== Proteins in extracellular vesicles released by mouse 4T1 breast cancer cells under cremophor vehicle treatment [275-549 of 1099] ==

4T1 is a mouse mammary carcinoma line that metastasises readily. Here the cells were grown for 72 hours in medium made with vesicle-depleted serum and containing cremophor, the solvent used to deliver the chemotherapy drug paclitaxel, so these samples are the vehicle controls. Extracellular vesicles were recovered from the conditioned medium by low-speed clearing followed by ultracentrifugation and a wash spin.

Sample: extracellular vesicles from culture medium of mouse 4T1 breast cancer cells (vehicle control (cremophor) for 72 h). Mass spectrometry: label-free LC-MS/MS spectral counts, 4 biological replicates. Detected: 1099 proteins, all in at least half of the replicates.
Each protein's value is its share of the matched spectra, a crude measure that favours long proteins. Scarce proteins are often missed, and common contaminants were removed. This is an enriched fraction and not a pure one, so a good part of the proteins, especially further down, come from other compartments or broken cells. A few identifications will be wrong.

gene_name	protein	abundance (%)	usual_location
Psma1	Proteasome subunit alpha type-1	0.091	cytoplasm and nucleus
Rps9	Small ribosomal subunit protein uS4	0.091	cytoplasm and nucleus
Atp5f1a	ATP synthase F(1) complex subunit alpha, mitochondrial	0.091	mitochondrion and cell membrane
Rab2a	Ras-related protein Rab-2A	0.091	endoplasmic reticulum and melanosome
Itgav	Integrin alpha-V	0.091	cell membrane and cell junction
H1-0	Histone H1.0	0.091	nucleus and chromosome
Rpl23	Large ribosomal subunit protein uL14	0.09	cytoplasm
Cacybp	Calcyclin-binding protein	0.09	nucleus and cytoplasm
Txn	Thioredoxin	0.089	nucleus and cytoplasm
Mvp	Major vault protein	0.089	
Ttn	Titin	0.088	cytoplasm and nucleus
Ppp1ca	Serine/threonine-protein phosphatase PP1-alpha catalytic subunit	0.088	cytoplasm and nucleus
Gnb1	Guanine nucleotide-binding protein G(I)/G(S)/G(T) subunit beta-1	0.088	
Paics	Bifunctional phosphoribosylaminoimidazole carboxylase/phosphoribosylaminoimidazole succinocarboxamide synthetase	0.088	
Tmprss11e	Transmembrane protease serine 11E	0.087	cell membrane and secreted
Rpl24	Large ribosomal subunit protein eL24	0.087	cytoplasm
Rcc2	Protein RCC2	0.087	nucleus and nucleolus
Mdh1	Malate dehydrogenase, cytoplasmic	0.087	cytoplasm and cytosol
Mif	Macrophage migration inhibitory factor	0.087	secreted and cytoplasm
Slc1a5	Amino acid transporter	0.087	
Kif23	Kinesin-like protein KIF23	0.087	nucleus and cytoplasm
Eno3	Beta-enolase	0.085	cytoplasm
Rps15a	Small ribosomal subunit protein uS8	0.085	cytoplasm and nucleus
Atp5f1b	ATP synthase F(1) complex catalytic subunit beta, mitochondrial	0.085	mitochondrion
Fdps	Farnesyl pyrophosphate synthase	0.085	cytoplasm
Rpl32	Large ribosomal subunit protein eL32	0.085	cytoplasm
Jup	Junction plakoglobin	0.084	cell junction and adherens junction
Rap1b	Ras-related protein Rap-1b	0.084	cell membrane and cytoplasm
Lgals3	Galectin-3	0.084	cytoplasm and nucleus
Pacsin2	Protein kinase C and casein kinase substrate in neurons protein 2	0.084	cytoplasm and cytoskeleton
Eif2s3x	Eukaryotic translation initiation factor 2 subunit 3, X-linked	0.084	cytoplasm and cytosol
Rps17	Small ribosomal subunit protein eS17	0.084	cytoplasm and nucleus
Abce1	ATP-binding cassette sub-family E member 1	0.084	cytoplasm and mitochondrion
Rpl12	Large ribosomal subunit protein uL11	0.084	cytoplasm
Aprt	Adenine phosphoribosyltransferase	0.083	cytoplasm
Acat2	Acetyl-CoA acetyltransferase, cytosolic	0.083	cytoplasm and cytosol
Asns	Asparagine synthetase [glutamine-hydrolyzing]	0.082	
Vps35	Vacuolar protein sorting-associated protein 35	0.082	cytoplasm and membrane
Rps20	Small ribosomal subunit protein uS10	0.082	cytoplasm
Eif3a	Eukaryotic translation initiation factor 3 subunit A	0.082	cytoplasm and cytoskeleton
G6pdx	Glucose-6-phosphate 1-dehydrogenase X	0.082	cytoplasm and cytosol
Cfl2	Cofilin-2	0.081	nucleus and cytoplasm
Rpl27	Large ribosomal subunit protein eL27	0.081	cytoplasm and cytosol
Eif3b	Eukaryotic translation initiation factor 3 subunit B	0.08	cytoplasm and stress granule
St13	Hsc70-interacting protein	0.08	cytoplasm
H1-4	Histone H1.4	0.079	nucleus and chromosome
Mtpn	Myotrophin	0.079	cytoplasm and nucleus
Pdia6	Protein disulfide-isomerase A6	0.079	endoplasmic reticulum and cell membrane
Lasp1	LIM and SH3 domain protein 1	0.079	cytoplasm and cell cortex
Nars1	Asparagine--tRNA ligase, cytoplasmic	0.079	cytoplasm
Clta	Clathrin light chain A	0.079	cytoplasmic vesicle membrane and membrane
Ruvbl1	RuvB-like 1	0.078	nucleus and nucleoplasm
Ywhab	14-3-3 protein beta/alpha	0.078	cytoplasm and melanosome
Ppp2ca	Serine/threonine-protein phosphatase 2A catalytic subunit alpha isoform	0.078	cytoplasm and nucleus
Dock9	Dedicator of cytokinesis protein 9	0.078	
Cald1	Protein Cald1	0.078	
Col4a2	Collagen alpha-2(IV) chain	0.077	secreted and extracellular space
Sqstm1	Sequestosome-1	0.077	cytoplasmic vesicle and autophagosome
Rpl28	Large ribosomal subunit protein eL28	0.077	cytoplasm
Eif3i	Eukaryotic translation initiation factor 3 subunit I	0.077	cytoplasm
Arpc3	Actin-related protein 2/3 complex subunit 3	0.077	cytoplasm and cytoskeleton
Rps5	Small ribosomal subunit protein uS7	0.077	cytoplasm and nucleus
Serpinh1	Serpin H1	0.076	endoplasmic reticulum
Psma6	Proteasome subunit alpha type-6	0.076	cytoplasm and nucleus
Kif5b	Kinesin-1 heavy chain	0.076	cytoplasm and cytoskeleton
Psmd2	26S proteasome non-ATPase regulatory subunit 2	0.075	
Pgls	6-phosphogluconolactonase	0.075	cytoplasm
Pcbp1	Poly(rC)-binding protein 1	0.075	nucleus and cytoplasm
Banf1	Barrier-to-autointegration factor	0.075	nucleus and chromosome
Thbs1	Thrombospondin-1	0.074	secreted and cell surface
Ak2	Adenylate kinase 2, mitochondrial	0.074	mitochondrion
Cand1	Cullin-associated NEDD8-dissociated protein 1	0.074	cytoplasm and nucleus
Ruvbl2	RuvB-like 2	0.074	nucleus and nucleoplasm
Igf2r	Cation-independent mannose-6-phosphate receptor	0.074	Golgi and endosome membrane
H2-K1	H-2 class I histocompatibility antigen, K-D alpha chain	0.074	membrane
Atp6v1b2	V-type proton ATPase subunit B, brain isoform	0.074	apical cell membrane and melanosome
Cse1l	Exportin-2	0.074	cytoplasm and nucleus
Myo5a	Unconventional myosin-Va	0.074	
Rhoa	Transforming protein RhoA	0.074	cell membrane and cytoplasm
Coro1b	Coronin-1B	0.074	cytoplasm and cytoskeleton
Rpl35	Large ribosomal subunit protein uL29	0.074	cytoplasm
Rras2	Ras-related protein R-Ras2	0.073	cell membrane and Golgi
Smpdl3b	Acid sphingomyelinase-like phosphodiesterase 3b	0.073	secreted and cell membrane
Csrp1	Cysteine and glycine-rich protein 1	0.073	nucleus
Ide	Insulin-degrading enzyme	0.073	cytoplasm and cytosol
Pacsin3	Protein kinase C and casein kinase II substrate protein 3	0.073	cytoplasm and cell membrane
Eef1b	Elongation factor 1-beta	0.072	
Lsr	Lipolysis-stimulated lipoprotein receptor	0.072	cell membrane and cell junction
Rab11b	Ras-related protein Rab-11B	0.072	recycling endosome membrane and cytoplasmic vesicle
Stom	Stomatin	0.072	cell membrane and cytoplasm
Ranbp1	Ran-specific GTPase-activating protein	0.071	
Fkbp1a	Peptidyl-prolyl cis-trans isomerase FKBP1A	0.071	cytoplasm and cytosol
Abcc1	Multidrug resistance-associated protein 1	0.071	cell membrane and basolateral cell membrane
Esyt2	Extended synaptotagmin-2	0.071	cell membrane and endoplasmic reticulum
Rpl19	Large ribosomal subunit protein eL19	0.071	cytoplasm
Sntb2	Beta-2-syntrophin	0.071	membrane and cytoplasmic vesicle
Upf1	Regulator of nonsense transcripts 1	0.071	cytoplasm and p-body
Cxadr	Coxsackievirus and adenovirus receptor homolog	0.071	cell membrane and basolateral cell membrane
Hnrnpu	Heterogeneous nuclear ribonucleoprotein U	0.07	nucleus and chromosome
H2az1/H2az2	Histone H2A.Z	0.069	nucleus and chromosome
Hmgb1	High mobility group protein B1	0.069	nucleus and cytoplasm
Cpne1	Copine-1	0.069	nucleus and cytoplasm
Dars1	Aspartate--tRNA ligase, cytoplasmic	0.069	cytoplasm
Farsb	Phenylalanine--tRNA ligase beta subunit	0.069	cytoplasm
Sars1	Serine--tRNA ligase, cytoplasmic	0.069	cytoplasm and nucleus
Adam10	Disintegrin and metalloproteinase domain-containing protein 10	0.068	cell membrane and Golgi
Racgap1	Rac GTPase-activating protein 1	0.068	nucleus and cytoplasm
Rpl36a	Large ribosomal subunit protein eL42	0.068	cytoplasm
Itga5	Integrin alpha-5	0.067	cell membrane and cell junction
Psma7	Proteasome subunit alpha type-7	0.067	cytoplasm and nucleus
Sri	Sorcin	0.067	cytoplasm and sarcoplasmic reticulum membrane
Gm8730	Uncharacterized protein	0.066	
Atp1b3	Sodium/potassium-transporting ATPase subunit beta-3	0.066	apical cell membrane and basolateral cell membrane
Rps24	Small ribosomal subunit protein eS24	0.066	cytoplasm and nucleus
Hspe1	10 kDa heat shock protein, mitochondrial	0.066	mitochondrion
Ctps1	CTP synthase 1	0.066	cytoplasm and cytosol
Tubb6	Tubulin beta-6 chain	0.065	cytoplasm and cytoskeleton
Rps13	Small ribosomal subunit protein uS15	0.065	cytoplasm and nucleus
Stxbp3	Syntaxin-binding protein 3	0.065	cytoplasm and cytosol
Set	Protein SET	0.065	cytoplasm and cytosol
Rps7	Small ribosomal subunit protein eS7	0.065	cytoplasm and cytoskeleton
Akr1a1	Aldo-keto reductase family 1 member A1	0.065	cytoplasm and cytosol
Cstb	Cystatin-B	0.065	cytoplasm
Rras	Ras-related protein R-Ras	0.064	cell membrane
Iars1	Isoleucine--tRNA ligase, cytoplasmic	0.063	cytoplasm and cytosol
Rab5c	Ras-related protein Rab-5C	0.063	cell membrane and early endosome membrane
Gspt1	Eukaryotic peptide chain release factor GTP-binding subunit ERF3A	0.063	
Pvr	Nectin-2	0.062	
Rpl9	Large ribosomal subunit protein uL6	0.062	cytoplasm
Ybx1	Y-box-binding protein 1	0.062	cytoplasm and nucleus
Atp6v1a	V-type proton ATPase catalytic subunit A	0.062	cytoplasm and cytosol
Baiap2	BAR/IMD domain-containing adapter protein 2	0.061	cytoplasm and membrane
Farp1	FERM, ARHGEF and pleckstrin domain-containing protein 1	0.061	cell membrane and synapse
Copa	Coatomer subunit alpha	0.061	cytoplasm and Golgi
Gpx1	Glutathione peroxidase 1	0.061	cytoplasm and mitochondrion
Strap	Serine-threonine kinase receptor-associated protein	0.061	cytoplasm and nucleus
Cdk1	Cyclin-dependent kinase 1	0.061	nucleus and cytoplasm
Got1	Aspartate aminotransferase, cytoplasmic	0.061	cytoplasm
Eif4g1	Eukaryotic translation initiation factor 4 gamma 1	0.06	
Rpl21	Large ribosomal subunit protein eL21	0.06	cytoplasm and cytosol
Vasp	Vasodilator-stimulated phosphoprotein	0.06	cytoplasm and cytoskeleton
Fkbp3	Peptidyl-prolyl cis-trans isomerase FKBP3	0.06	nucleus
S100a6	Protein S100-A6	0.06	nucleus and cytoplasm
Rhog	Rho-related GTP-binding protein RhoG	0.06	cell membrane
Ap2b1	AP-2 complex subunit beta	0.06	cell membrane and membrane
Gng5	Guanine nucleotide-binding protein G(I)/G(S)/G(O) subunit gamma-5	0.059	cell membrane
Cnbp	CCHC-type zinc finger nucleic acid binding protein	0.059	nucleus and cytoplasm
Vcam1	Vascular cell adhesion protein 1	0.059	cell membrane and secreted
Rpl30	Large ribosomal subunit protein eL30	0.059	cytoplasm
Eif5	Eukaryotic translation initiation factor 5	0.059	cytoplasm
Ube2n	Ubiquitin-conjugating enzyme E2 N	0.059	nucleus and cytoplasm
Tjp2	Tight junction protein 2	0.059	cell junction and adherens junction
Arpc2	Actin-related protein 2/3 complex subunit 2	0.059	cytoplasm and cytoskeleton
Cpne3	Copine-3	0.059	nucleus and cytoplasm
Pcna	Proliferating cell nuclear antigen	0.058	nucleus
Gnaq	Guanine nucleotide-binding protein G(q) subunit alpha	0.057	cell membrane and Golgi
D1Pas1	Putative ATP-dependent RNA helicase Pl10	0.057	
Acot7	Cytosolic acyl coenzyme A thioester hydrolase	0.057	cytoplasm and cytosol
Ddx39b	Spliceosome RNA helicase Ddx39b	0.057	nucleus and cytoplasm
Dnaja1	DnaJ homolog subfamily A member 1	0.057	membrane and cytoplasm
Cars1	Cysteine--tRNA ligase, cytoplasmic	0.057	cytoplasm
Eif2s1	Eukaryotic translation initiation factor 2 subunit 1	0.057	cytoplasm and stress granule
Srm	Spermidine synthase	0.057	
Rab35	Ras-related protein Rab-35	0.057	cell membrane and membrane
Dnm2	Dynamin-2	0.057	cytoplasm and cytoskeleton
Hnrnpa1	Heterogeneous nuclear ribonucleoprotein A1	0.057	nucleus and cytoplasm
Psmb4	Proteasome subunit beta type-4	0.057	cytoplasm and nucleus
Txnrd1	Thioredoxin reductase 1, cytoplasmic	0.057	cytoplasm
Cnn2	Calponin-2	0.057	
Adh5	Alcohol dehydrogenase class-3	0.057	cytoplasm
Yes1	Tyrosine-protein kinase Yes	0.056	cell membrane and cytoplasm
Vwa5a	von Willebrand factor A domain-containing protein 5A	0.056	
Hsph1	Heat shock protein 105 kDa	0.056	cytoplasm and nucleus
Rpl27a	Large ribosomal subunit protein uL15	0.056	cytoplasm
Nptn	Neuroplastin	0.056	cell membrane and postsynaptic density
Chmp4b	Charged multivesicular body protein 4b	0.056	cytoplasm and cytosol
Srgap2	SLIT-ROBO Rho GTPase-activating protein 2	0.056	cell membrane and cell projection
Itgb5	Integrin beta-5	0.056	cell membrane
Ube2v1	Ubiquitin-conjugating enzyme E2 variant 1	0.056	nucleus
Hnrnpf	Heterogeneous nuclear ribonucleoprotein F	0.055	nucleus and nucleoplasm
Sfn	14-3-3 protein sigma	0.055	cytoplasm and nucleus
Rpl36	Large ribosomal subunit protein eL36	0.055	cytoplasm and cytosol
Septin9	Septin-9	0.055	cytoplasm and cytoskeleton
Arpc5	Actin-related protein 2/3 complex subunit 5	0.055	cytoplasm and cytoskeleton
Rpl35a	Large ribosomal subunit protein eL33	0.055	cytoplasm
Capn2	Calpain-2 catalytic subunit	0.055	cytoplasm and cell membrane
Lamp2	Lysosome-associated membrane glycoprotein 2	0.055	lysosome and endosome membrane
Sec31a	Protein transport protein Sec31A	0.055	cytoplasm and cytoplasmic vesicle
Psap	Prosaposin	0.054	secreted and lysosome
Pdia4	Protein disulfide-isomerase A4	0.054	endoplasmic reticulum and melanosome
Taldo1	Transaldolase	0.054	nucleus and cytoplasm
Psma3	Proteasome subunit alpha type-3	0.054	cytoplasm and nucleus
Ilk	Scaffold protein ILK	0.054	cell junction and focal adhesion
Arrdc1	Arrestin domain-containing protein 1	0.054	cell membrane
Slc12a2	Solute carrier family 12 member 2	0.054	
Cyb5b	Cytochrome b5 type B	0.054	mitochondrion
Ap2a1	AP-2 complex subunit alpha-1	0.054	cell membrane and membrane
Otub1	Ubiquitin thioesterase OTUB1	0.054	cytoplasm
Canx	Calnexin	0.054	endoplasmic reticulum and mitochondrion
Gpc4	Glypican-4	0.054	cell membrane and secreted
Aimp1	Aminoacyl tRNA synthase complex-interacting multifunctional protein 1	0.053	nucleus and cytoplasm
Macroh2a1	Core histone macro-H2A.1	0.053	nucleus and chromosome
Pafah1b1	Platelet-activating factor acetylhydrolase IB subunit beta	0.053	cytoplasm and cytoskeleton
Pdlim5	PDZ and LIM domain protein 5	0.052	postsynaptic density and presynapse
Psma2	Proteasome subunit alpha type-2	0.052	cytoplasm and nucleus
Isyna1	Inositol-3-phosphate synthase 1	0.052	cytoplasm
Grn	Progranulin	0.052	secreted and lysosome
Arpc4	Actin-related protein 2/3 complex subunit 4	0.052	cytoplasm and cytoskeleton
Nckap1	Nck-associated protein 1	0.052	cell membrane and cell projection
Ube2l3	Ubiquitin-conjugating enzyme E2 L3	0.052	nucleus and cytoplasm
Npepps	Puromycin-sensitive aminopeptidase	0.052	cytoplasm and cytosol
Kras	GTPase KRas	0.052	cell membrane and endomembrane system
Ap2m1	AP-2 complex subunit mu	0.052	cell membrane and membrane
Vps28	Vacuolar protein sorting-associated protein 28 homolog	0.051	cell membrane and late endosome membrane
Igf1r	Insulin-like growth factor 1 receptor	0.051	cell membrane
Rplp1	Large ribosomal subunit protein P1	0.051	
Slc25a5	ADP/ATP translocase 2	0.051	mitochondrion and membrane
Flnc	Filamin-C	0.05	cytoplasm and membrane
Slc2a1	Solute carrier family 2, facilitated glucose transporter member 1	0.05	cell membrane and photoreceptor inner segment
Rps15	Small ribosomal subunit protein uS19	0.049	cytoplasm
Psmb6	Proteasome subunit beta type-6	0.049	cytoplasm and nucleus
Tmod3	Tropomodulin-3	0.049	cytoplasm and cytoskeleton
Abcb1b	ATP-dependent translocase ABCB1	0.049	cell membrane and apical cell membrane
Rps23	Small ribosomal subunit protein uS12	0.049	cytoplasm and cytosol
Cdc37	Hsp90 co-chaperone Cdc37	0.049	cytoplasm
Rpl22	Large ribosomal subunit protein eL22	0.049	cytoplasm
Glo1	Lactoylglutathione lyase	0.049	
Dnpep	Aspartyl aminopeptidase	0.049	cytoplasm
Pttg1ip	Pituitary tumor-transforming gene 1 protein-interacting protein	0.049	cell membrane and cytoplasm
Vdac1	Non-selective voltage-gated ion channel VDAC1	0.049	mitochondrion and cell membrane
Cyrib	CYFIP-related Rac1 interactor B	0.049	membrane and mitochondrion
Rps21	Small ribosomal subunit protein eS21	0.048	cytoplasm and cytosol
Akr1b8	Aldose reductase-related protein 2	0.048	cytoplasm
Ptbp1	Polypyrimidine tract-binding protein 1	0.048	nucleus
Hnrnpa3	Heterogeneous nuclear ribonucleoprotein A3	0.048	nucleus
Hnrnpa2b1	Heterogeneous nuclear ribonucleoproteins A2/B1	0.048	nucleus and nucleoplasm
Qars1	Glutamine--tRNA ligase	0.047	cytoplasm and cytosol
Psmc6	26S proteasome regulatory subunit 10B	0.047	cytoplasm and nucleus
Abi1	Abl interactor 1	0.047	cytoplasm and nucleus
Impa1	Inositol (Myo)-1(Or 4)-monophosphatase 1	0.047	
Nsfl1c	NSFL1 cofactor p47	0.047	nucleus and Golgi
Psmb1	Proteasome subunit beta type-1	0.047	cytoplasm and nucleus
Psmd5	26S proteasome non-ATPase regulatory subunit 5	0.047	
Mapk1	Mitogen-activated protein kinase 1	0.047	cytoplasm and cytoskeleton
G3bp1	Ras GTPase-activating protein-binding protein 1	0.047	cytoplasm and cytosol
Tsg101	Tumor susceptibility gene 101 protein	0.047	cytoplasm and early endosome membrane
Mapk3	Mitogen-activated protein kinase 3	0.047	cytoplasm and nucleus
Eif3c	Eukaryotic translation initiation factor 3 subunit C	0.046	cytoplasm
Marcksl1	MARCKS-related protein	0.046	cytoplasm and cytoskeleton
Eif2s2	Eukaryotic translation initiation factor 2 subunit 2	0.046	cytoplasm and cytosol
Hnrnpl	Heterogeneous nuclear ribonucleoprotein L	0.046	nucleus and nucleoplasm
Rnpep	Aminopeptidase B	0.046	secreted
Yars1	Tyrosine--tRNA ligase, cytoplasmic	0.046	cytoplasm and nucleus
Capza2	F-actin-capping protein subunit alpha-2	0.046	
H2-L	H-2 class I histocompatibility antigen, L-D alpha chain	0.046	membrane
Podxl	Podocalyxin	0.046	apical cell membrane and cell projection
Ptges3	Prostaglandin E synthase 3	0.046	cytoplasm
Cttn	Src substrate cortactin	0.046	cytoplasm and cytoskeleton
Psma5	Proteasome subunit alpha type-5	0.046	cytoplasm and nucleus
Marcks	Myristoylated alanine-rich C-kinase substrate	0.044	cell membrane and cytoplasm
Hnrnpab	Heterogeneous nuclear ribonucleoprotein A/B	0.044	nucleus and cytoplasm
Uap1l1	UDP-N-acetylhexosamine pyrophosphorylase-like protein 1	0.044	
Purb	Transcriptional regulator protein Pur-beta	0.044	nucleus
Esyt1	Extended synaptotagmin-1	0.044	endoplasmic reticulum and cell membrane
Arf6	ADP-ribosylation factor 6	0.044	cytoplasm and cytosol
Lta4h	Leukotriene A-4 hydrolase	0.044	cytoplasm
Htra1	Serine protease HTRA1	0.044	cell membrane and secreted
Rps10	Small ribosomal subunit protein eS10	0.044	cytoplasm and nucleus
Fbln2	Fibulin-2	0.044	secreted and extracellular space
Plcd3	1-phosphatidylinositol 4,5-bisphosphate phosphodiesterase delta-3	0.044	membrane and cytoplasm
Rab21	Ras-related protein Rab-21	0.044	endoplasmic reticulum and Golgi
Pafah1b2	Platelet-activating factor acetylhydrolase IB subunit alpha2	0.043	cytoplasm
Rab6a	Ras-related protein Rab-6A	0.043	Golgi and cytoplasmic vesicle
Rpl34	Large ribosomal subunit protein eL34	0.043	cytoplasm and cytosol
Arf3	ADP-ribosylation factor 3	0.043	Golgi and cytoplasm